== perR (Peroxide-responsive repressor PerR) in Staphylococcus aureus ==

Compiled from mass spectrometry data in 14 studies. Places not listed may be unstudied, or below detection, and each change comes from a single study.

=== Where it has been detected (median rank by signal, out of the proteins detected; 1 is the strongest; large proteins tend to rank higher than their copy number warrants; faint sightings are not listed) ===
* cultured cells [no. 710 of 1500 (13 studies, middle half 530 to 960)]

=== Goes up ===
* 500 µM 2,2-dipyridyl (6 h) vs untreated [Staphylococcus aureus USA300 LAC wild-type cells grown in TSB]: 1.5-fold (n=3)
* 16 h vs 3 h of growth [secreted proteins from Staphylococcus aureus USA300 LAC cultures grown in TSB]: 1.8-fold (n=4)

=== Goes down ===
* Stk1 (pknB) disruption vs control sdrE disruption [Staphylococcus aureus USA300 JE2 transposon mutants grown overnight in Todd Hewitt broth]: 1.5-fold (n=4)
* 6 µM L15 (5 h) vs DMSO [Staphylococcus aureus USA300 Lac (JE2) cells]: 2.7-fold (n=4)
* growth in milk vs growth on BHI [Staphylococcus aureus JE2 (MRSA) cultures grown on agar]: 7.2-fold (n=5)
* growth in milk vs growth on bovine serum [Staphylococcus aureus JE2 (MRSA) cultures grown on agar]: 4.6-fold (n=5)